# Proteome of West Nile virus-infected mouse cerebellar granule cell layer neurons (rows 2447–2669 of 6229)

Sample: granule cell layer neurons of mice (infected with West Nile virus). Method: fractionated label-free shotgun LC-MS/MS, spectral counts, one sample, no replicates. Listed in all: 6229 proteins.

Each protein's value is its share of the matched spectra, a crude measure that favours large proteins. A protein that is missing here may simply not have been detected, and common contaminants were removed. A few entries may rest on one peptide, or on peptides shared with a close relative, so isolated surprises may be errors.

| Rank | Gene | Accession | Description | Abundance (ppm) |
| --- | --- | --- | --- | --- |
| 2447 | Fmn2 | Q9JL04 | Formin-2 | 82 |
| 2448 | Grm1 | P97772 | Metabotropic glutamate receptor 1 | 82 |
| 2449 | Tppp | Q7TQD2 | Tubulin polymerization-promoting protein | 82 |
| 2450 | Plpbp | Q9Z2Y8 | Pyridoxal phosphate homeostasis protein | 82 |
| 2451 | Map4k5 | Q8BPM2 | Mitogen-activated protein kinase kinase kinase kinase 5 | 82 |
| 2452 | Kcnd2 | Q9Z0V2 | A-type voltage-gated potassium channel KCND2 | 82 |
| 2453 | Coasy | Q9DBL7 | Bifunctional coenzyme A synthase | 82 |
| 2454 | Rptor | Q8K4Q0 | Regulatory-associated protein of mTOR | 82 |
| 2455 | Pag1 | Q3U1F9 | Phosphoprotein associated with glycosphingolipid-enriched microdomains 1 | 82 |
| 2456 | Ncstn | P57716 | Nicastrin | 82 |
| 2457 | Zic1 | P46684 | Zinc finger protein ZIC 1 | 82 |
| 2458 | Glrx | Q9QUH0 | Glutaredoxin-1 | 82 |
| 2459 | Rab21 | P35282 | Ras-related protein Rab-21 | 82 |
| 2460 | Celsr3 | Q91ZI0 | Cadherin EGF LAG seven-pass G-type receptor 3 | 82 |
| 2461 | Vta1 | Q9CR26 | Vacuolar protein sorting-associated protein VTA1 homolog | 82 |
| 2462 | Las1l | A2BE28 | Ribosomal biogenesis protein LAS1L | 82 |
| 2463 | Phf14 | Q9D4H9 | PHD finger protein 14 | 82 |
| 2464 | Slc12a2 | P55012 | Solute carrier family 12 member 2 | 82 |
| 2465 | Osbpl11 | Q8CI95 | Oxysterol-binding protein-related protein 11 | 82 |
| 2466 | Pacsin2 | Q9WVE8 | Protein kinase C and casein kinase substrate in neurons protein 2 | 82 |
| 2467 | Itm2b | O89051 | Integral membrane protein 2B | 82 |
| 2468 | Psme4 | Q5SSW2 | Proteasome activator complex subunit 4 | 82 |
| 2469 | Lsm2 | O35900 | U6 snRNA-associated Sm-like protein LSm2 | 82 |
| 2470 | Lgals3 | P16110 | Galectin-3 | 82 |
| 2471 | Toe1 | Q9D2E2 | Target of EGR1 protein 1 | 78 |
| 2472 | Reep5 | Q60870 | Receptor expression-enhancing protein 5 | 78 |
| 2473 | Pdpr | Q7TSQ8 | Pyruvate dehydrogenase phosphatase regulatory subunit, mitochondrial | 78 |
| 2474 | Mrpl46 | Q9EQI8 | Large ribosomal subunit protein mL46 | 78 |
| 2475 | Gnl3 | Q8CI11 | Guanine nucleotide-binding protein-like 3 | 78 |
| 2476 | Mat2b | Q99LB6 | Methionine adenosyltransferase 2 subunit beta | 78 |
| 2477 | Rap2a | Q80ZJ1 | Ras-related protein Rap-2a | 78 |
| 2478 | Fahd2a | Q3TC72 | Oxaloacetate tautomerase Fahd2a, mitochondrial | 78 |
| 2479 | Als2 | Q920R0 | Alsin | 78 |
| 2480 | Atg4b | Q8BGE6 | Cysteine protease ATG4B | 78 |
| 2481 | Ikbkb | O88351 | Inhibitor of nuclear factor kappa-B kinase subunit beta | 78 |
| 2482 | Ngly1 | Q9JI78 | Peptide-N(4)-(N-acetyl-beta-glucosaminyl)asparagine amidase | 78 |
| 2483 | Pcnt | P48725 | Pericentrin | 78 |
| 2484 | Tbc1d15 | Q9CXF4 | TBC1 domain family member 15 | 78 |
| 2485 | Ilk | O55222 | Scaffold protein ILK | 78 |
| 2486 | Mcu | Q3UMR5 | Calcium uniporter protein, mitochondrial | 78 |
| 2487 | Edil3 | O35474 | EGF-like repeat and discoidin I-like domain-containing protein 3 | 78 |
| 2488 | Lars2 | Q8VDC0 | Probable leucine--tRNA ligase, mitochondrial | 78 |
| 2489 | Map2k2 | Q63932 | Dual specificity mitogen-activated protein kinase kinase 2 | 78 |
| 2490 | Med12 | A2AGH6 | Mediator of RNA polymerase II transcription subunit 12 | 78 |
| 2491 | Prrc2b | Q7TPM1 | Protein PRRC2B | 78 |
| 2492 | Mtmr2 | Q9Z2D1 | Phosphatidylinositol-3,5-bisphosphate 3-phosphatase MTMR2 | 78 |
| 2493 | Gria3 | Q9Z2W9 | Glutamate receptor 3 | 78 |
| 2494 | Nosip | Q9D6T0 | Nitric oxide synthase-interacting protein | 78 |
| 2495 | Rnf31 | Q924T7 | E3 ubiquitin-protein ligase RNF31 | 78 |
| 2496 | Dnajc9 | Q91WN1 | DnaJ homolog subfamily C member 9 | 78 |
| 2497 | Msi2 | Q920Q6 | RNA-binding protein Musashi homolog 2 | 78 |
| 2498 | Bphl | Q8R164 | Serine hydrolase BPHL | 78 |
| 2499 | Tceal3/Tceal5 | Q8R0A5 | Transcription elongation factor A protein-like 3 | 78 |
| 2500 | Ttc5 | Q99LG4 | Tetratricopeptide repeat protein 5 | 78 |
| 2501 | Stx16 | Q8BVI5 | Syntaxin-16 | 78 |
| 2502 | Zfp292 | Q9Z2U2 | Zinc finger protein 292 | 78 |
| 2503 | Rheb | Q921J2 | GTP-binding protein Rheb | 78 |
| 2504 | Pitpnc1 | Q8K4R4 | Cytoplasmic phosphatidylinositol transfer protein 1 | 78 |
| 2505 | Shprh | Q7TPQ3 | E3 ubiquitin-protein ligase SHPRH | 78 |
| 2506 | Ctsz | Q9WUU7 | Cathepsin Z | 78 |
| 2507 | Gstm5 | P48774 | Glutathione S-transferase Mu 5 | 78 |
| 2508 | Sun1 | Q9D666 | SUN domain-containing protein 1 | 78 |
| 2509 | Pkp4 | Q68FH0 | Plakophilin-4 | 78 |
| 2510 | Gtf2f1 | Q3THK3 | General transcription factor IIF subunit 1 | 78 |
| 2511 | Slmap | Q3URD3 | Sarcolemmal membrane-associated protein | 78 |
| 2512 | Rbm4 | Q8C7Q4 | RNA-binding protein 4 | 78 |
| 2513 | Pgrmc2 | Q80UU9 | Membrane-associated progesterone receptor component 2 | 78 |
| 2514 | Znf687 | Q9D2D7 | Zinc finger protein 687 | 78 |
| 2515 | Hspbp1 | Q99P31 | Hsp70-binding protein 1 | 78 |
| 2516 | Crym | O54983 | Ketimine reductase mu-crystallin | 78 |
| 2517 | Nol4l | Q6DIB4 | Nucleolar protein 4-like | 78 |
| 2518 | Hectd3 | Q3U487 | E3 ubiquitin-protein ligase HECTD3 | 78 |
| 2519 | Cox7a2 | P48771 | Cytochrome c oxidase subunit 7A2, mitochondrial | 78 |
| 2520 | Hspa12a | Q8K0U4 | Heat shock 70 kDa protein 12A | 78 |
| 2521 | Rnf14 | Q9JI90 | E3 ubiquitin-protein ligase RNF14 | 78 |
| 2522 | Atg16l1 | Q8C0J2 | Autophagy-related protein 16-1 | 78 |
| 2523 | Ppp2r2d | Q925E7 | Serine/threonine-protein phosphatase 2A 55 kDa regulatory subunit B delta isoform | 78 |
| 2524 | Pdcd6 | P12815 | Programmed cell death protein 6 | 78 |
| 2525 | Rps27l/Rps27 | Q6ZWY3 | Small ribosomal subunit protein eS27-like | 78 |
| 2526 | Washc1 | Q8VDD8 | WASH complex subunit 1 | 78 |
| 2527 | Pycr1 | Q922W5 | Pyrroline-5-carboxylate reductase 1, mitochondrial | 78 |
| 2528 | Ipo4 | Q8VI75 | Importin-4 | 78 |
| 2529 | Gtf3c5 | Q8R2T8 | General transcription factor 3C polypeptide 5 | 78 |
| 2530 | Rab31 | Q921E2 | Ras-related protein Rab-31 | 78 |
| 2531 | Lzts1 | P60853 | Leucine zipper putative tumor suppressor 1 | 78 |
| 2532 | Thoc1 | Q8R3N6 | THO complex subunit 1 | 78 |
| 2533 | Acsbg1 | Q99PU5 | Long-chain-fatty-acid--CoA ligase ACSBG1 | 78 |
| 2534 | Dmap1 | Q9JI44 | DNA methyltransferase 1-associated protein 1 | 78 |
| 2535 | Rab9a | Q9R0M6 | Ras-related protein Rab-9A | 78 |
| 2536 | Ermp1 | Q3UVK0 | Endoplasmic reticulum metallopeptidase 1 | 78 |
| 2537 | Purg | Q8R4E6 | Purine-rich element-binding protein gamma | 78 |
| 2538 | Ptrh2 | Q8R2Y8 | Peptidyl-tRNA hydrolase 2, mitochondrial | 78 |
| 2539 | Naa35 | Q6PHQ8 | N-alpha-acetyltransferase 35, NatC auxiliary subunit | 78 |
| 2540 | Mettl3 | Q8C3P7 | N(6)-adenosine-methyltransferase catalytic subunit METTL3 | 78 |
| 2541 | Sfswap | Q3USH5 | Splicing factor, suppressor of white-apricot homolog | 78 |
| 2542 | Ptgr3 | Q8BGC4 | Prostaglandin reductase-3 | 78 |
| 2543 | Mtx2 | O88441 | Metaxin-2 | 78 |
| 2544 | Cog2 | Q921L5 | Conserved oligomeric Golgi complex subunit 2 | 78 |
| 2545 | Adam9 | Q61072 | Disintegrin and metalloproteinase domain-containing protein 9 | 78 |
| 2546 | Ints7 | Q7TQK1 | Integrator complex subunit 7 | 78 |
| 2547 | Nmnat1 | Q9EPA7 | Nicotinamide/nicotinic acid mononucleotide adenylyltransferase 1 | 78 |
| 2548 | Clip3 | B9EHT4 | CAP-Gly domain-containing linker protein 3 | 78 |
| 2549 | Atp6v1g2 | Q9WTT4 | V-type proton ATPase subunit G 2 | 78 |
| 2550 | Dnph1 | Q80VJ3 | 5-hydroxymethyl-dUMP N-hydrolase | 78 |
| 2551 | Grin1 | P35438 | Glutamate receptor ionotropic, NMDA 1 | 78 |
| 2552 | Mri1 | Q9CQT1 | Methylthioribose-1-phosphate isomerase | 78 |
| 2553 | Rab8b | P61028 | Ras-related protein Rab-8B | 78 |
| 2554 | Rmdn3 | Q3UJU9 | Regulator of microtubule dynamics protein 3 | 78 |
| 2555 | Ndufb4 | Q9CQC7 | NADH dehydrogenase [ubiquinone] 1 beta subcomplex subunit 4 | 78 |
| 2556 | Pwp1 | Q99LL5 | Periodic tryptophan protein 1 homolog | 78 |
| 2557 | Taok2 | Q6ZQ29 | Serine/threonine-protein kinase TAO2 | 78 |
| 2558 | Iigp1 | Q9QZ85 | Interferon-inducible GTPase 1 | 78 |
| 2559 | Tsc1 | Q9EP53 | Hamartin | 78 |
| 2560 | Tasor | Q69ZR9 | Protein TASOR | 78 |
| 2561 | Zc3h15 | Q3TIV5 | Zinc finger CCCH domain-containing protein 15 | 78 |
| 2562 | Znf532 | Q6NXK2 | Zinc finger protein 532 | 78 |
| 2563 | Rab4b | Q91ZR1 | Ras-related protein Rab-4B | 78 |
| 2564 | Ociad1 | Q9CRD0 | OCIA domain-containing protein 1 | 78 |
| 2565 | Wiz | O88286 | Protein Wiz | 78 |
| 2566 | Grsf1 | Q8C5Q4 | G-rich sequence factor 1 | 78 |
| 2567 | Lmcd1 | Q8VEE1 | LIM and cysteine-rich domains protein 1 | 78 |
| 2568 | Tbce | Q8CIV8 | Tubulin-specific chaperone E | 78 |
| 2569 | Stk38 | Q91VJ4 | Serine/threonine-protein kinase 38 | 78 |
| 2570 | Cstf2t | Q8C7E9 | Cleavage stimulation factor subunit 2 tau variant | 74 |
| 2571 | Tmsb10 | Q6ZWY8 | Thymosin beta-10 | 74 |
| 2572 | Gosr2 | O35166 | Golgi SNAP receptor complex member 2 | 74 |
| 2573 | Dync2h1 | Q45VK7 | Cytoplasmic dynein 2 heavy chain 1 | 74 |
| 2574 | Pin4 | Q9CWW6 | Peptidyl-prolyl cis-trans isomerase NIMA-interacting 4 | 74 |
| 2575 | Dlgap1 | Q9D415 | Disks large-associated protein 1 | 74 |
| 2576 | Tbl1xr1 | Q8BHJ5 | F-box-like/WD repeat-containing protein TBL1XR1 | 74 |
| 2577 | Gstz1 | Q9WVL0 | Maleylacetoacetate isomerase | 74 |
| 2578 | Arhgef1 | Q61210 | Rho guanine nucleotide exchange factor 1 | 74 |
| 2579 | Exosc6 | Q8BTW3 | Exosome complex component MTR3 | 74 |
| 2580 | Atrn | Q9WU60 | Attractin | 74 |
| 2581 | Fbxo22 | Q78JE5 | F-box only protein 22 | 74 |
| 2582 | Adpgk | Q8VDL4 | ADP-dependent glucokinase | 74 |
| 2583 | Mvk | Q9R008 | Mevalonate kinase | 74 |
| 2584 | Lman2 | Q9DBH5 | Vesicular integral-membrane protein VIP36 | 74 |
| 2585 | Ncor2 | Q9WU42 | Nuclear receptor corepressor 2 | 74 |
| 2586 | Fdft1 | P53798 | Squalene synthase | 74 |
| 2587 | Fkbp10 | Q61576 | Peptidyl-prolyl cis-trans isomerase FKBP10 | 74 |
| 2588 | Gbe1 | Q9D6Y9 | 1,4-alpha-glucan-branching enzyme | 74 |
| 2589 | Gamt | O35969 | Guanidinoacetate N-methyltransferase | 74 |
| 2590 | Sgtb | Q8VD33 | Small glutamine-rich tetratricopeptide repeat-containing protein beta | 74 |
| 2591 | Gtf2e1 | Q9D0D5 | General transcription factor IIE subunit 1 | 74 |
| 2592 | Apaf1 | O88879 | Apoptotic protease-activating factor 1 | 74 |
| 2593 | Mphosph8 | Q3TYA6 | M-phase phosphoprotein 8 | 74 |
| 2594 | Kcmf1 | Q80UY2 | E3 ubiquitin-protein ligase KCMF1 | 74 |
| 2595 | Anxa1 | P10107 | Annexin A1 | 74 |
| 2596 | Nfasc | Q810U3 | Neurofascin | 74 |
| 2597 | Hars2 | Q99KK9 | Histidine--tRNA ligase, mitochondrial | 74 |
| 2598 | Ubl4a | P21126 | Ubiquitin-like protein 4A | 74 |
| 2599 | Uhrf2 | Q7TMI3 | E3 ubiquitin-protein ligase UHRF2 | 74 |
| 2600 | Peli2 | Q8BST6 | E3 ubiquitin-protein ligase pellino homolog 2 | 74 |
| 2601 | Terf2 | O35144 | Telomeric repeat-binding factor 2 | 74 |
| 2602 | Nav3 | Q80TN7 | Neuron navigator 3 | 74 |
| 2603 | Timm29 | Q8BGX2 | Mitochondrial import inner membrane translocase subunit Tim29 | 74 |
| 2604 | Mrpl37 | Q921S7 | Large ribosomal subunit protein mL37 | 74 |
| 2605 | Scrib | Q80U72 | Protein scribble homolog | 74 |
| 2606 | Ctr9 | Q62018 | RNA polymerase-associated protein CTR9 homolog | 74 |
| 2607 | Rgs7 | O54829 | Regulator of G-protein signaling 7 | 74 |
| 2608 | Aqp4 | P55088 | Aquaporin-4 | 74 |
| 2609 | Rlbp1 | Q9Z275 | Retinaldehyde-binding protein 1 | 74 |
| 2610 | Prpsap1 | Q9D0M1 | Phosphoribosyl pyrophosphate synthase-associated protein 1 | 74 |
| 2611 | Minpp1 | Q9Z2L6 | Multiple inositol polyphosphate phosphatase 1 | 74 |
| 2612 | Plxna2 | P70207 | Plexin-A2 | 74 |
| 2613 | Ablim1 | Q8K4G5 | Actin-binding LIM protein 1 | 74 |
| 2614 | Rab23 | P35288 | Ras-related protein Rab-23 | 74 |
| 2615 | Nrbp2 | Q91V36 | Nuclear receptor-binding protein 2 | 74 |
| 2616 | Rab39b | Q8BHC1 | Ras-related protein Rab-39B | 74 |
| 2617 | Dock9 | Q8BIK4 | Dedicator of cytokinesis protein 9 | 74 |
| 2618 | Tpd52l2 | Q9CYZ2 | Tumor protein D54 | 74 |
| 2619 | Hap1 | O35668 | Huntingtin-associated protein 1 | 74 |
| 2620 | Ankrd13a | Q80UP5 | Ankyrin repeat domain-containing protein 13A | 74 |
| 2621 | Cracd | Q5PR69 | Capping protein-inhibiting regulator of actin dynamics | 74 |
| 2622 | Cdh2 | P15116 | Cadherin-2 | 74 |
| 2623 | Synrg | Q5SV85 | Synergin gamma | 74 |
| 2624 | Zpr1 | Q62384 | Zinc finger protein ZPR1 | 74 |
| 2625 | Cggbp1 | Q8BHG9 | CGG triplet repeat-binding protein 1 | 74 |
| 2626 | Frmd4a | Q8BIE6 | FERM domain-containing protein 4A | 74 |
| 2627 | Mrps22 | Q9CXW2 | Small ribosomal subunit protein mS22 | 74 |
| 2628 | Sfxn5 | Q925N0 | Sideroflexin-5 | 74 |
| 2629 | Pak3 | Q61036 | Serine/threonine-protein kinase PAK 3 | 74 |
| 2630 | Nr2c2 | P49117 | Nuclear receptor subfamily 2 group C member 2 | 74 |
| 2631 | Unc45a | Q99KD5 | Protein unc-45 homolog A | 74 |
| 2632 | Fads1 | Q920L1 | Acyl-CoA (8-3)-desaturase | 74 |
| 2633 | Rims2 | Q9EQZ7 | Regulating synaptic membrane exocytosis protein 2 | 74 |
| 2634 | Tmf1 | B9EKI3 | TATA element modulatory factor | 74 |
| 2635 | Pes1 | Q9EQ61 | Pescadillo homolog | 74 |
| 2636 | Rnf114 | Q9ET26 | E3 ubiquitin-protein ligase RNF114 | 74 |
| 2637 | Rrp1 | P56183 | Ribosomal RNA processing protein 1 homolog A | 74 |
| 2638 | Map3k4 | O08648 | Mitogen-activated protein kinase kinase kinase 4 | 74 |
| 2639 | Plin3 | Q9DBG5 | Perilipin-3 | 74 |
| 2640 | Paxbp1 | P58501 | PAX3- and PAX7-binding protein 1 | 74 |
| 2641 | Nudcd3 | Q8R1N4 | NudC domain-containing protein 3 | 74 |
| 2642 | Rpl36 | P47964 | Large ribosomal subunit protein eL36 | 74 |
| 2643 | Nfu1 | Q9QZ23 | NFU1 iron-sulfur cluster scaffold homolog, mitochondrial | 74 |
| 2644 | Smpd4 | Q6ZPR5 | Sphingomyelin phosphodiesterase 4 | 74 |
| 2645 | Ccdc93 | Q7TQK5 | Coiled-coil domain-containing protein 93 | 74 |
| 2646 | Zranb2 | Q9R020 | Zinc finger Ran-binding domain-containing protein 2 | 74 |
| 2647 | Eif4enif1 | Q9EST3 | Eukaryotic translation initiation factor 4E transporter | 74 |
| 2648 | Ftsj3 | Q9DBE9 | pre-rRNA 2'-O-ribose RNA methyltransferase FTSJ3 | 74 |
| 2649 | Ppie | Q9QZH3 | Peptidyl-prolyl cis-trans isomerase E | 74 |
| 2650 | Trim9 | Q8C7M3 | E3 ubiquitin-protein ligase TRIM9 | 74 |
| 2651 | Pex1 | Q5BL07 | Peroxisomal ATPase PEX1 | 74 |
| 2652 | Mtx1 | P47802 | Metaxin-1 | 74 |
| 2653 | Rab3gap2 | Q8BMG7 | Rab3 GTPase-activating protein non-catalytic subunit | 74 |
| 2654 | Prickle2 | Q80Y24 | Prickle-like protein 2 | 74 |
| 2655 | Naa10/Naa11 | Q9QY36 | N-alpha-acetyltransferase 10 | 74 |
| 2656 | Dr1 | Q91WV0 | Protein Dr1 | 74 |
| 2657 | Smap1 | Q91VZ6 | Stromal membrane-associated protein 1 | 74 |
| 2658 | Ptgfrn | Q9WV91 | Prostaglandin F2 receptor negative regulator | 74 |
| 2659 | Cbr3 | Q8K354 | Carbonyl reductase [NADPH] 3 | 74 |
| 2660 | Atl2 | Q6PA06 | Atlastin-2 | 74 |
| 2661 | Bag1 | Q60739 | BAG family molecular chaperone regulator 1 | 74 |
| 2662 | Plgrkt | Q9D3P8 | Plasminogen receptor (KT) | 74 |
| 2663 | Apba2 | P98084 | Amyloid-beta A4 precursor protein-binding family A member 2 | 74 |
| 2664 | Pik3ca | P42337 | Phosphatidylinositol 4,5-bisphosphate 3-kinase catalytic subunit alpha isoform | 74 |
| 2665 | Gbp4 | A4UUI3 | Guanylate-binding protein 4 | 74 |
| 2666 | Gng3 | P63216 | Guanine nucleotide-binding protein G(I)/G(S)/G(O) subunit gamma-3 | 74 |
| 2667 | Frg1 | P97376 | Protein FRG1 | 74 |
| 2668 | Myh14 | Q6URW6 | Myosin-14 | 74 |
| 2669 | Nck1 | Q99M51 | SH2/SH3 adapter protein Nck1 | 74 |